# IDD5 Protein indeterminate-domain 5, chloroplastic in Arabidopsis thaliana

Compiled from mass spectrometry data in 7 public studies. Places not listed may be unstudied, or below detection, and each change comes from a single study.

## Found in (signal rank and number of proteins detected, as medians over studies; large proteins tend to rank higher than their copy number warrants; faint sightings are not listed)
whole plant: rank 3100 of 10000 (1 study)

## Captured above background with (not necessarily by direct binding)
TRB3-GFP pull-down vs EDS1-GFP background control, in anti-GFP pull-downs from nuclei-enriched extracts of leaves of transgenic Arabidopsis thaliana plants: 2.7× (n=3)
ACINUS-TurboID vs TurboID-YFP control, in streptavidin pull-downs from 10-day-old Arabidopsis thaliana seedlings: 4.4× (n=3)
ACINUSΔRSB-TurboID vs TurboID-YFP control, in streptavidin pull-downs from 10-day-old Arabidopsis thaliana seedlings: 7.1× (n=3)
PININ-TurboID vs TurboID-YFP control, in streptavidin pull-downs from 10-day-old Arabidopsis thaliana seedlings: quantified only in PININ-TurboID (n=3)
RGA-TurboID pull-down vs GFP-TurboID control, in streptavidin pull-downs from Arabidopsis thaliana seedlings expressing RGA-TurboID vs streptavidin pull-downs from Arabidopsis thaliana seedlings expressing GFP-TurboID: 18× (n=3)
histone H2B-TurboID pull-down vs nuclear TurboID-YFP control, in biotin-labelled streptavidin pull-downs from transgenic Arabidopsis thaliana seedlings expressing nuclear TurboID-YFP: 3.1× (n=3)
ACINUS ΔRSB-TurboID pull-down vs YFP-TurboID control, in streptavidin pull-downs from biotin-treated Arabidopsis thaliana seedlings expressing TurboID fusions: 2.4× (n=3)
AP1 pull-down vs YFP alone, in GFP-trap pull-downs from nuclei of Arabidopsis thaliana shoot tissue: 3.3× (n=3)
CHR4 pull-down vs YFP alone, in GFP-trap pull-downs from nuclei of Arabidopsis thaliana shoot tissue: 2.8× (n=3)